DUF667 domain-containing protein (PF3D7_0508400), Plasmodium falciparum [Q8I419]

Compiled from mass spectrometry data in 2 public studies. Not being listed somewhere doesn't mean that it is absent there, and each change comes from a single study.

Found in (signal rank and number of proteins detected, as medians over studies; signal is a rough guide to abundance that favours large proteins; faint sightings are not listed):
- stage V gametocytes  no. 210 of 2300 (1 study)
- cultured cells  no. 2600 of 4200 (1 study)

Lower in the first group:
- GID1 knockout vs wild type, in Plasmodium falciparum parasites in cultured human red blood cells, whole cell lysate: 2.3-fold (n=5)
- GID2 knockout vs wild type, in Plasmodium falciparum parasites in cultured human red blood cells, whole cell lysate: quantified only in wild type (n=5)
- DPL deletion vs wild type, day 6, in Plasmodium falciparum IGP2 gametocytes in cultured human red blood cells: 2.9-fold (n=4)
- DPL deletion vs wild type, day 9, in Plasmodium falciparum IGP2 gametocytes in cultured human red blood cells: 5.8-fold (n=4)
- DPL deletion vs wild type, day 12, in Plasmodium falciparum IGP2 gametocytes in cultured human red blood cells: 7.2-fold (n=4)